## Protein composition of EDTA-extracted human permanent-tooth dentin matrix, unfractionated

Dentin from caries-free human permanent teeth was ground into powder after the enamel, cementum and pulp had been removed. It was then demineralized with EDTA, a gentle chelating treatment closer to clinical practice than strong acids. The released matrix proteins were digested and analysed directly by data-independent LC-MS/MS, without prior fractionation. Dentin matrix is mostly type I collagen, together with non-collagenous phosphoproteins and growth factors that may influence pulp repair.

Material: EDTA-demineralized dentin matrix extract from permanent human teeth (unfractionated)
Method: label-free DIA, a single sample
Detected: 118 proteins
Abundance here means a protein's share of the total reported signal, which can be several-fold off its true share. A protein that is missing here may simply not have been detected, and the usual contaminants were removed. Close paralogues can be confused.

1. COL1A2 – Collagen alpha-2(I) chain; 490000 ppm
2. COL1A1 – Collagen alpha-1(I) chain; 460000 ppm
3. AHSG – Alpha-2-HS-glycoprotein; 13000 ppm
4. DMP1 – Dentin matrix acidic phosphoprotein 1; 6400 ppm
5. ALB – Albumin; 6200 ppm
6. DSPP – Dentin sialophosphoprotein; 6200 ppm
7. SPP1 – Osteopontin; 2800 ppm
8. BGN – Biglycan; 1700 ppm
9. FLNA – Filamin-A; 1600 ppm
10. VTN – Vitronectin; 660 ppm
11. F2 – Prothrombin; 660 ppm
12. SERPINC1 – Antithrombin-III; 630 ppm
13. COL11A2 – Collagen alpha-2(XI) chain; 620 ppm
14. SERPINF1 – Pigment epithelium-derived factor; 580 ppm
15. COL3A1 – Collagen alpha-1(III) chain; 510 ppm
16. AMBN – Ameloblastin; 480 ppm
17. COL22A1 – Collagen alpha-1(XXII) chain; 440 ppm
18. COL2A1 – Collagen alpha-1(II) chain; 430 ppm
19. C9 – Complement component C9; 410 ppm
20. OLFML3 – Olfactomedin-like protein 3; 360 ppm
21. F10 – Coagulation factor X; 320 ppm
22. COL5A1 – Collagen alpha-1(V) chain; 300 ppm
23. MMP20 – Matrix metalloproteinase-20; 290 ppm
24. PCOLCE – Procollagen C-endopeptidase enhancer 1; 270 ppm
25. KNG1 – Kininogen-1; 260 ppm
26. SERPINA1 – Alpha-1-antitrypsin; 260 ppm
27. SPARC – SPARC; 240 ppm
28. OMD – Osteomodulin; 230 ppm
29. TGFB1 – Transforming growth factor beta-1 proprotein; 230 ppm
30. IGHG1 – Immunoglobulin heavy constant gamma 1; 210 ppm
31. COL11A1 – Collagen alpha-1(XI) chain; 210 ppm
32. UBB/UBC/RPS27A/… – Polyubiquitin-B; 200 ppm
33. ECM2 – Extracellular matrix protein 2; 170 ppm
34. VIM – Vimentin; 170 ppm
35. IGF2 – Insulin-like growth factor 2; 150 ppm
36. DPT – Dermatopontin; 150 ppm
37. NUCB1 – Nucleobindin-1; 150 ppm
38. LYZ – Lysozyme C; 140 ppm
39. IGFBP1 – Insulin-like growth factor-binding protein 1; 140 ppm
40. CHGB – Secretogranin-1; 130 ppm
41. SERPINA10 – Protein Z-dependent protease inhibitor; 120 ppm
42. CTHRC1 – Collagen triple helix repeat-containing protein 1; 120 ppm
43. TGFBI – Transforming growth factor-beta-induced protein ig-h3; 120 ppm
44. GSN – Gelsolin; 120 ppm
45. CLEC11A – C-type lectin domain family 11 member A; 100 ppm
46. F9 – Coagulation factor IX; 100 ppm
47. PROC – Vitamin K-dependent protein C; 100 ppm
48. CALR – Calreticulin; 93 ppm
49. HSP90B1 – Endoplasmin; 92 ppm
50. POSTN – Periostin; 92 ppm
51. SOD3 – Extracellular superoxide dismutase [Cu-Zn]; 87 ppm
52. IGKC – Immunoglobulin kappa constant; 82 ppm
53. THBS1 – Thrombospondin-1; 82 ppm
54. IGFBP5 – Insulin-like growth factor-binding protein 5; 79 ppm
55. SPP2 – Secreted phosphoprotein 24; 77 ppm
56. HSPA5 – Endoplasmic reticulum chaperone BiP; 75 ppm
57. TNC – Tenascin; 74 ppm
58. OGN – Mimecan; 68 ppm
59. OLFML1 – Olfactomedin-like protein 1; 67 ppm
60. IGFBP2 – Insulin-like growth factor-binding protein 2; 66 ppm
61. ANXA5 – Annexin A5; 65 ppm
62. LTBP3 – Latent-transforming growth factor beta-binding protein 3; 64 ppm
63. LUM – Lumican; 60 ppm
64. COL12A1 – Collagen alpha-1(XII) chain; 57 ppm
65. FBN1 – Fibrillin-1; 57 ppm
66. IGFBP3 – Insulin-like growth factor-binding protein 3; 56 ppm
67. DEFA1/DEFA3 – Neutrophil defensin 1; 52 ppm
68. SCG2 – Secretogranin-2; 52 ppm
69. HSPA8 – Heat shock cognate 71 kDa protein; 51 ppm
70. NUCB2 – Nucleobindin-2; 44 ppm
71. TF – Serotransferrin; 42 ppm
72. CLU – Clusterin; 41 ppm
73. DNAJC3 – DnaJ homolog subfamily C member 3; 40 ppm
74. HRG – Histidine-rich glycoprotein; 36 ppm
75. RNASE1 – Ribonuclease pancreatic; 36 ppm
76. A2M – Alpha-2-macroglobulin; 35 ppm
77. CLEC3B – Tetranectin; 34 ppm
78. CFB – Complement factor B; 32 ppm
79. POTEI/ACTB/ACTG1/… – POTE ankyrin domain family member I; 32 ppm
80. PLG – Plasminogen; 31 ppm
81. APOA4 – Apolipoprotein A-IV; 31 ppm
82. COL5A2 – Collagen alpha-2(V) chain; 31 ppm
83. PROZ – Vitamin K-dependent protein Z; 29 ppm
84. CHAD – Chondroadherin; 29 ppm
85. TIMP1 – Metalloproteinase inhibitor 1; 25 ppm
86. HBD/HBB – Hemoglobin subunit delta; 24 ppm
87. HSPG2 – Basement membrane-specific heparan sulfate proteoglycan core protein; 24 ppm
88. CFHR2 – Complement factor H-related protein 2; 24 ppm
89. PROS1 – Vitamin K-dependent protein S; 23 ppm
90. FMOD – Fibromodulin; 23 ppm
91. C3 – Complement C3; 22 ppm
92. PPIB – Peptidyl-prolyl cis-trans isomerase B; 22 ppm
93. CHGA – Chromogranin-A; 21 ppm
94. GAS6 – Growth arrest-specific protein 6; 21 ppm
95. S100A9 – Protein S100-A9; 18 ppm
96. AEBP1 – Adipocyte enhancer-binding protein 1; 18 ppm
97. APP – Amyloid-beta precursor protein; 16 ppm
98. FN1 – Fibronectin; 15 ppm
99. PRDX1 – Peroxiredoxin-1; 12 ppm
100. PDIA6 – Protein disulfide-isomerase A6; 12 ppm
101. P4HB – Protein disulfide-isomerase; 12 ppm
102. RACK1 – Small ribosomal subunit protein RACK1; 12 ppm
103. DSP – Desmoplakin; 11 ppm
104. SERPINA3 – Alpha-1-antichymotrypsin; 10 ppm
105. IGHA1 – Immunoglobulin heavy constant alpha 1; 8.8 ppm
106. TGFB2 – Transforming growth factor beta-2 proprotein; 8.4 ppm
107. ANXA2/ANXA2P2 – Annexin A2; 7 ppm
108. PRKCSH – Glucosidase 2 subunit beta; 6 ppm
109. HSPA9 – Stress-70 protein, mitochondrial; 5.5 ppm
110. ARG1 – Arginase-1; 5.2 ppm
111. H4C1 – Histone H4; 4.9 ppm
112. PRELP – Prolargin; 4.8 ppm
113. SPON1 – Spondin-1; 4.4 ppm
114. MFGE8 – Lactadherin; 4.3 ppm
115. PRDX2 – Peroxiredoxin-2; 2.8 ppm
116. PA2G4 – Proliferation-associated protein 2G4; 2.6 ppm
117. CSE1L – Exportin-2; 1.8 ppm
118. TUBA1A – Tubulin alpha-1A chain; 1.5 ppm

Type I collagen chains dominate the extract. Fetuin-A (alpha-2-HS-glycoprotein) ranks next, followed by typical dentin matrix proteins including dentin matrix acidic phosphoprotein 1, dentin sialophosphoprotein, osteopontin and biglycan. Many plasma proteins also rank high, including albumin, prothrombin, vitronectin and antithrombin, and are consistent with serum proteins that bind to hydroxyapatite and become trapped in mineralized tissue. The enamel-associated proteins ameloblastin and MMP20 were also detected, along with growth factors such as TGF-beta-1 and IGF2.